**Protein composition of ribosomes purified from CSB-reconstituted human CS1AN fibroblasts (1 to 201 of 403)**

CS1AN is an SV40-transformed fibroblast line from a Cockayne syndrome patient carrying a mutation in CSB (ERCC6), a transcription-coupled DNA repair factor that also takes part in RNA polymerase I transcription of ribosomal RNA. Here the line stably expresses HA-tagged CSB, restoring the protein. Ribosomes were pelleted from cytoplasmic extracts through a high-salt sucrose cushion and their proteins identified by label-free mass spectrometry.

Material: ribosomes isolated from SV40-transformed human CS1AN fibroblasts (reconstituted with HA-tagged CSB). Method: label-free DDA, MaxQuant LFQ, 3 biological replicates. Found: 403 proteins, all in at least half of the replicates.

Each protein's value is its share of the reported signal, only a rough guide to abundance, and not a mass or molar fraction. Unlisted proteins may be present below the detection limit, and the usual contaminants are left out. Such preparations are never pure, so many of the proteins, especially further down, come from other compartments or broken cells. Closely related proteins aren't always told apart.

| symbol | protein | share (%) | usual location |
| --- | --- | --- | --- |
| RPL6 | Large ribosomal subunit protein eL6 | 5.5 | cytoplasm and cytosol |
| RPL7 | Large ribosomal subunit protein uL30 | 4 | cytoplasm |
| RPS3 | Small ribosomal subunit protein uS3 | 3.4 | cytoplasm and nucleus |
| RPS3A | Small ribosomal subunit protein eS1 | 3 | cytoplasm and nucleus |
| RPL5 | Large ribosomal subunit protein uL18 | 2.7 | cytoplasm and nucleus |
| RPS18 | Small ribosomal subunit protein uS13 | 2.6 | cytoplasm |
| RPL17 | Large ribosomal subunit protein uL22 | 2.6 | cytoplasm |
| RPL23A | Large ribosomal subunit protein uL23 | 2.6 | cytoplasm and nucleus |
| YBX1 | Y-box-binding protein 1 | 2.1 | cytoplasm and nucleus |
| RPS11 | Small ribosomal subunit protein uS17 | 2.1 | cytoplasm and nucleus |
| RPL26 | Large ribosomal subunit protein uL24 | 2 | cytoplasm |
| RPL10A | Large ribosomal subunit protein uL1 | 1.9 | cytoplasm |
| RPS14 | Small ribosomal subunit protein uS11 | 1.8 | cytoplasm and nucleus |
| RPL7A | Large ribosomal subunit protein eL8 | 1.8 | cytoplasm |
| RPL28 | Large ribosomal subunit protein eL28 | 1.8 | cytoplasm |
| RPL8 | Large ribosomal subunit protein uL2 | 1.7 | cytoplasm |
| RPL3 | Large ribosomal subunit protein uL3 | 1.7 | nucleus and nucleolus |
| RPL31 | Large ribosomal subunit protein eL31 | 1.5 | cytoplasm |
| RPS9 | Small ribosomal subunit protein uS4 | 1.5 | cytoplasm and nucleus |
| RPS2 | Small ribosomal subunit protein uS5 | 1.5 | cytoplasm and nucleus |
| RPL36AL | Ribosomal protein eL42-like | 1.4 | cytoplasm |
| RPL18A | Large ribosomal subunit protein eL20 | 1.4 | cytoplasm |
| RPS6 | Small ribosomal subunit protein eS6 | 1.4 | cytoplasm and nucleus |
| RPS8 | Small ribosomal subunit protein eS8 | 1.3 | cytoplasm and membrane |
| SERBP1 | SERPINE1 mRNA-binding protein 1 | 1.3 | cytoplasm and nucleus |
| RPL18 | Large ribosomal subunit protein eL18 | 1.3 | cytoplasm and cytosol |
| RPL27A | Large ribosomal subunit protein uL15 | 1.3 | cytoplasm |
| RPSA | Small ribosomal subunit protein uS2 | 1.3 | cell membrane and cytoplasm |
| RPL4 | Large ribosomal subunit protein uL4 | 1.3 | cytoplasm |
| RPL13 | Large ribosomal subunit protein eL13 | 1.3 | cytoplasm |
| RACK1 | Small ribosomal subunit protein RACK1 | 1.2 | cell membrane and cytoplasm |
| RPL11 | Large ribosomal subunit protein uL5 | 1.2 | nucleus and nucleolus |
| RPS27 | Small ribosomal subunit protein eS27 | 1.1 | cytoplasm and nucleus |
| RPL35 | Large ribosomal subunit protein uL29 | 1.1 | cytoplasm |
| RPS19 | Small ribosomal subunit protein eS19 | 1.1 | cytoplasm and nucleus |
| RPLP0 | Large ribosomal subunit protein uL10 | 1.1 | nucleus and cytoplasm |
| RPL10 | Large ribosomal subunit protein uL16 | 1.1 | cytoplasm |
| RPS4X | Small ribosomal subunit protein eS4, X isoform | 1.1 | cytoplasm and nucleus |
| PABPC1 | Polyadenylate-binding protein 1 | 0.93 | cytoplasm and stress granule |
| RPS20 | Small ribosomal subunit protein uS10 | 0.9 | cytoplasm |
| RPS15 | Small ribosomal subunit protein uS19 | 0.88 | cytoplasm |
| RPL19 | Large ribosomal subunit protein eL19 | 0.85 | cytoplasm |
| RPL15 | Large ribosomal subunit protein eL15 | 0.84 | cytoplasm |
| NCL | Nucleolin | 0.81 | nucleus and nucleolus |
| HNRNPU | Heterogeneous nuclear ribonucleoprotein U | 0.68 | nucleus and chromosome |
| RPL13A/RPL13AP3 | Large ribosomal subunit protein uL13 | 0.65 | cytoplasm |
| RPL12 | Large ribosomal subunit protein uL11 | 0.63 | cytoplasm |
| RPL27 | Large ribosomal subunit protein eL27 | 0.62 | cytoplasm and cytosol |
| PA2G4 | Proliferation-associated protein 2G4 | 0.58 | cytoplasm and nucleus |
| RPL32 | Large ribosomal subunit protein eL32 | 0.48 | cytoplasm |
| EEF2 | Elongation factor 2 | 0.48 | cytoplasm and nucleus |
| RPL24 | Large ribosomal subunit protein eL24 | 0.45 | cytoplasm |
| RPL34 | Large ribosomal subunit protein eL34 | 0.41 | cytoplasm and cytosol |
| MVP | Major vault protein | 0.36 | cytoplasm and nucleus |
| RPS5 | Small ribosomal subunit protein uS7 | 0.36 | cytoplasm and nucleus |
| RPLP2 | Large ribosomal subunit protein P2 | 0.35 |  |
| RPL23 | Large ribosomal subunit protein uL14 | 0.35 | cytoplasm |
| RPS21 | Small ribosomal subunit protein eS21 | 0.34 | cytoplasm and cytosol |
| RPL30 | Large ribosomal subunit protein eL30 | 0.34 | cytoplasm |
| RPS16 | Small ribosomal subunit protein uS9 | 0.3 | cytoplasm and nucleus |
| VIM | Vimentin | 0.3 | cytoplasm and cytoskeleton |
| RPS7 | Small ribosomal subunit protein eS7 | 0.3 | cytoplasm and cytoskeleton |
| RPL9 | Large ribosomal subunit protein uL6 | 0.27 | cytoplasm |
| CCDC124 | Coiled-coil domain-containing protein 124 | 0.26 | cytoplasm and cytoskeleton |
| STAU1 | Double-stranded RNA-binding protein Staufen homolog 1 | 0.26 | cytoplasm and rough endoplasmic reticulum |
| RPL22 | Large ribosomal subunit protein eL22 | 0.25 | cytoplasm |
| RPS12 | Small ribosomal subunit protein eS12 | 0.24 | cytoplasm and nucleus |
| RPS17 | Small ribosomal subunit protein eS17 | 0.24 | cytoplasm and nucleus |
| GYS1 | Glycogen [starch] synthase, muscle | 0.24 |  |
| HNRNPC | Heterogeneous nuclear ribonucleoproteins C1/C2 | 0.21 | nucleus |
| ILF3 | Interleukin enhancer-binding factor 3 | 0.21 | nucleus and nucleolus |
| HNRNPM | Heterogeneous nuclear ribonucleoprotein M | 0.19 | nucleus and nucleolus |
| RPL36 | Large ribosomal subunit protein eL36 | 0.18 | cytoplasm and cytosol |
| YBX3 | Y-box-binding protein 3 | 0.17 | cytoplasm and nucleus |
| RPS26/RPS26P11 | Small ribosomal subunit protein eS26 | 0.17 | cytoplasm and cytosol |
| IGF2BP1 | Insulin-like growth factor 2 mRNA-binding protein 1 | 0.16 | nucleus and cytoplasm |
| RPS25 | Small ribosomal subunit protein eS25 | 0.15 | cytoplasm |
| RPS15A | Small ribosomal subunit protein uS8 | 0.15 | cytoplasm and nucleus |
| PABPC4 | Polyadenylate-binding protein 4 | 0.15 | cytoplasm |
| RPL14 | Large ribosomal subunit protein eL14 | 0.15 | cytoplasm |
| IGF2BP2 | Insulin-like growth factor 2 mRNA-binding protein 2 | 0.15 | nucleus and cytoplasm |
| LARP1 | La-related protein 1 | 0.14 | cytoplasm and cytoplasmic granule |
| TUBB4B | Tubulin beta-4B chain | 0.14 | cytoplasm and cytoskeleton |
| CAV1 | Caveolin-1 | 0.14 | Golgi and cell membrane |
| FAM120A | Constitutive coactivator of PPAR-gamma-like protein 1 | 0.14 | cytoplasm and cell membrane |
| RPS24 | Small ribosomal subunit protein eS24 | 0.13 | cytoplasm and nucleus |
| PRKDC | DNA-dependent protein kinase catalytic subunit | 0.13 | nucleus and nucleolus |
| DBN1 | Drebrin | 0.13 | cytoplasm and cell projection |
| RPS23 | Small ribosomal subunit protein uS12 | 0.13 | cytoplasm and cytosol |
| CKAP4 | Cytoskeleton-associated protein 4 | 0.13 | endoplasmic reticulum and cell membrane |
| FXR1 | RNA-binding protein FXR1 | 0.12 | cytoplasm and cytoplasmic ribonucleoprotein granule |
| HSPA8 | Heat shock cognate 71 kDa protein | 0.12 | cytoplasm and melanosome |
| H1-2 | Histone H1.2 | 0.11 | nucleus and chromosome |
| NPM1 | Nucleophosmin | 0.11 | nucleus and nucleolus |
| UPF1 | Regulator of nonsense transcripts 1 | 0.1 | cytoplasm and p-body |
| LYAR | Cell growth-regulating nucleolar protein | 0.1 | nucleus and nucleolus |
| FAU | Ubiquitin-like FUBI-ribosomal protein eS30 fusion protein | 0.1 | cytoplasm and nucleus |
| HNRNPA3 | Heterogeneous nuclear ribonucleoprotein A3 | 0.097 | nucleus |
| CHLSN | Protein cholesin | 0.095 | secreted |
| HNRNPA1/HNRNPA1L2 | Heterogeneous nuclear ribonucleoprotein A1 | 0.094 | nucleus and cytoplasm |
| P4HB | Protein disulfide-isomerase | 0.092 | endoplasmic reticulum and melanosome |
| FLNA | Filamin-A | 0.09 | cytoplasm and cell cortex |
| CAVIN1 | Caveolae-associated protein 1 | 0.09 | membrane and caveola |
| HNRNPK | Heterogeneous nuclear ribonucleoprotein K | 0.09 | cytoplasm and nucleus |
| RRBP1 | Ribosome-binding protein 1 | 0.087 | endoplasmic reticulum |
| ATP1A1 | Sodium/potassium-transporting ATPase subunit alpha-1 | 0.085 | cell membrane and basolateral cell membrane |
| LIMA1 | LIM domain and actin-binding protein 1 | 0.082 | cytoplasm and cell junction |
| YWHAE | 14-3-3 protein epsilon | 0.081 | nucleus and cytoplasm |
| EEF1A1/EEF1A1P5 | Elongation factor 1-alpha 1 | 0.076 | cytoplasm and nucleus |
| MYO1C | Unconventional myosin-Ic | 0.074 | cytoplasm and nucleus |
| RPN1 | Dolichyl-diphosphooligosaccharide--protein glycosyltransferase subunit 1 | 0.074 | endoplasmic reticulum and melanosome |
| DDX21 | Nucleolar RNA helicase 2 | 0.073 | nucleus and nucleolus |
| SSB | Lupus La protein | 0.072 | nucleus |
| H1-10 | Histone H1.10 | 0.071 | nucleus and chromosome |
| ZNF622 | Cytoplasmic 60S subunit biogenesis factor ZNF622 | 0.071 | cytoplasm and nucleus |
| CAVIN3 | Caveolae-associated protein 3 | 0.068 | cytoplasm and membrane |
| C11orf98 | Uncharacterized protein C11orf98 | 0.064 |  |
| RPS13 | Small ribosomal subunit protein uS15 | 0.06 | cytoplasm and nucleus |
| PTMA | Prothymosin alpha | 0.059 | nucleus |
| YWHAZ | 14-3-3 protein zeta/delta | 0.056 | cytoplasm and melanosome |
| MOV10 | Helicase MOV-10 | 0.056 | cytoplasm and p-body |
| BASP1 | Brain acid soluble protein 1 | 0.055 | cell membrane and cell projection |
| HSP90AB1 | Heat shock protein HSP 90-beta | 0.055 | cytoplasm and melanosome |
| SRPK1 | SRSF protein kinase 1 | 0.052 | cytoplasm and nucleus |
| G3BP1 | Ras GTPase-activating protein-binding protein 1 | 0.052 | cytoplasm and cytosol |
| DHX9 | ATP-dependent RNA helicase A | 0.051 | nucleus and nucleoplasm |
| CALR | Calreticulin | 0.051 | endoplasmic reticulum and cytoplasm |
| MTDH | Protein LYRIC | 0.049 | endoplasmic reticulum and nucleus |
| SYNCRIP | Heterogeneous nuclear ribonucleoprotein Q | 0.048 | cytoplasm and microsome |
| DDX24 | ATP-dependent RNA helicase DDX24 | 0.048 | cytoplasm and nucleus |
| SEC61A1 | Protein transport protein Sec61 subunit alpha isoform 1 | 0.048 | endoplasmic reticulum |
| GTPBP4 | GTP-binding protein 4 | 0.047 | nucleus and nucleolus |
| RALY | RNA-binding protein Raly | 0.046 | nucleus |
| CLINT1 | Clathrin interactor 1 | 0.045 | cytoplasm and perinuclear region |
| H4C1 | Histone H4 | 0.044 | nucleus and chromosome |
| CLTC | Clathrin heavy chain 1 | 0.044 | cytoplasmic vesicle membrane and membrane |
| SEC61B | Protein transport protein Sec61 subunit beta | 0.044 | endoplasmic reticulum |
| PRKRA | Interferon-inducible double-stranded RNA-dependent protein kinase activator A | 0.042 | cytoplasm and perinuclear region |
| SPATS2L | SPATS2-like protein | 0.042 | cytoplasm and nucleus |
| HNRNPD | Heterogeneous nuclear ribonucleoprotein D0 | 0.042 | nucleus and cytoplasm |
| ELAVL1 | ELAV-like protein 1 | 0.041 | cytoplasm and nucleus |
| NSUN2 | RNA cytosine C(5)-methyltransferase NSUN2 | 0.041 | nucleus and nucleolus |
| CANX | Calnexin | 0.041 | endoplasmic reticulum and mitochondrion |
| TPP2 | Tripeptidyl-peptidase 2 | 0.04 | cytoplasm and nucleus |
| FXR2 | RNA-binding protein FXR2 | 0.04 | cytoplasm and cytoplasmic ribonucleoprotein granule |
| MRTO4 | mRNA turnover protein 4 homolog | 0.04 | nucleus and nucleolus |
| HSPA5 | Endoplasmic reticulum chaperone BiP | 0.04 | endoplasmic reticulum and melanosome |
| HNRNPA2B1 | Heterogeneous nuclear ribonucleoproteins A2/B1 | 0.039 | nucleus and nucleoplasm |
| MAP7D1 | MAP7 domain-containing protein 1 | 0.038 | cytoplasm and cytoskeleton |
| MYH9 | Myosin-9 | 0.038 | cytoplasm and cytoskeleton |
| MYBBP1A | Myb-binding protein 1A | 0.037 | cytoplasm and nucleus |
| EIF6 | Eukaryotic translation initiation factor 6 | 0.037 | cytoplasm and nucleus |
| LRRC59 | Leucine-rich repeat-containing protein 59 | 0.036 | microsome membrane and endoplasmic reticulum |
| SRP14 | Signal recognition particle 14 kDa protein | 0.035 | cytoplasm |
| PWP1 | Periodic tryptophan protein 1 homolog | 0.035 | nucleus and nucleolus |
| GEMIN4 | Gem-associated protein 4 | 0.035 | cytoplasm and nucleus |
| HNRNPL | Heterogeneous nuclear ribonucleoprotein L | 0.035 | nucleus and nucleoplasm |
| P4HA1 | Prolyl 4-hydroxylase subunit alpha-1 | 0.034 | endoplasmic reticulum |
| PURB | Transcriptional regulator protein Pur-beta | 0.034 | nucleus |
| SLC16A1 | Monocarboxylate transporter 1 | 0.034 | cell membrane and basolateral cell membrane |
| ASPH | Aspartyl/asparaginyl beta-hydroxylase | 0.034 | endoplasmic reticulum and sarcoplasmic reticulum membrane |
| HP1BP3 | Heterochromatin protein 1-binding protein 3 | 0.033 | nucleus and chromosome |
| MRPS22 | Small ribosomal subunit protein mS22 | 0.033 | mitochondrion |
| RBMX/RBMXL1 | RNA-binding motif protein, X chromosome | 0.033 | nucleus |
| EIF4G1 | Eukaryotic translation initiation factor 4 gamma 1 | 0.033 | cytoplasm and nucleus |
| PGAM5 | Serine/threonine-protein phosphatase PGAM5, mitochondrial | 0.033 | mitochondrion |
| SRSF3 | Serine/arginine-rich splicing factor 3 | 0.033 | nucleus and cytoplasm |
| LARP4B | La-related protein 4B | 0.033 | cytoplasm and cytosol |
| EIF4G3 | Eukaryotic translation initiation factor 4 gamma 3 | 0.032 |  |
| PCBP2 | Poly(rC)-binding protein 2 | 0.031 | nucleus and cytoplasm |
| RPS27A/UBB/UBC | Ubiquitin-ribosomal protein eS31 fusion protein | 0.031 | cytoplasm and nucleus |
| MARCKS | Myristoylated alanine-rich C-kinase substrate | 0.03 | cell membrane and cytoplasm |
| CALU | Calumenin | 0.03 | endoplasmic reticulum and Golgi |
| H1-0 | Histone H1.0 | 0.029 | nucleus and chromosome |
| ATP2A2 | Sarcoplasmic/endoplasmic reticulum calcium ATPase 2 | 0.029 | endoplasmic reticulum and sarcoplasmic reticulum membrane |
| RPS27L | Ribosomal protein eS27-like | 0.028 |  |
| NOP56 | Nucleolar protein 56 | 0.028 | nucleus and nucleolus |
| HSPB1 | Heat shock protein beta-1 | 0.028 | cytoplasm and nucleus |
| BRIX1 | Ribosome biogenesis protein BRX1 homolog | 0.028 | nucleus and nucleolus |
| HNRNPUL1 | Heterogeneous nuclear ribonucleoprotein U-like protein 1 | 0.028 | nucleus |
| LGALS1 | Galectin-1 | 0.027 | secreted and extracellular space |
| HNRNPUL2 | Heterogeneous nuclear ribonucleoprotein U-like protein 2 | 0.027 | nucleus |
| YWHAB | 14-3-3 protein beta/alpha | 0.027 | cytoplasm and melanosome |
| HNRNPH1 | Heterogeneous nuclear ribonucleoprotein H | 0.027 | nucleus and nucleoplasm |
| SND1 | Staphylococcal nuclease domain-containing protein 1 | 0.027 | cytoplasm and nucleus |
| DDX20 | Probable ATP-dependent RNA helicase DDX20 | 0.027 | cytoplasm and nucleus |
| HNRNPR | Heterogeneous nuclear ribonucleoprotein R | 0.026 | nucleus and microsome |
| DHX30 | ATP-dependent RNA helicase DHX30 | 0.025 | cytoplasm and mitochondrion |
| LARP4 | La-related protein 4 | 0.024 | cytoplasm and stress granule |
| G3BP2 | Ras GTPase-activating protein-binding protein 2 | 0.024 | cytoplasm and stress granule |
| P4HA2 | Prolyl 4-hydroxylase subunit alpha-2 | 0.024 | endoplasmic reticulum |
| GNL3 | Guanine nucleotide-binding protein-like 3 | 0.024 | nucleus and nucleolus |
| GLS | Glutaminase kidney isoform, mitochondrial | 0.024 | mitochondrion and cytoplasm |
| RPA1 | Replication protein A 70 kDa DNA-binding subunit | 0.023 | nucleus and pml body |
| SLC16A3 | Monocarboxylate transporter 4 | 0.023 | cell membrane and basolateral cell membrane |
| CD44 | CD44 antigen | 0.023 | cell membrane and cell projection |
| SNRNP200 | U5 small nuclear ribonucleoprotein 200 kDa helicase | 0.022 | nucleus |
| DDX6 | Probable ATP-dependent RNA helicase DDX6 | 0.022 | cytoplasm and p-body |
| FMR1 | Fragile X messenger ribonucleoprotein 1 | 0.021 | cytoplasm and cytoplasmic ribonucleoprotein granule |
| RPN2 | Dolichyl-diphosphooligosaccharide--protein glycosyltransferase subunit 2 | 0.021 | endoplasmic reticulum |
| LRPPRC | Leucine-rich PPR motif-containing protein, mitochondrial | 0.021 | mitochondrion and nucleus |

Proteins of both the large and small ribosomal subunits fill the top of the list, alongside ribosome-associated RNA-binding proteins such as YBX1, SERBP1, PABPC1 and PA2G4. Cytoplasmic actin co-purifies at a high level, and ER proteins such as ATP2A2 and RPN2 likely come from membrane-bound ribosomes.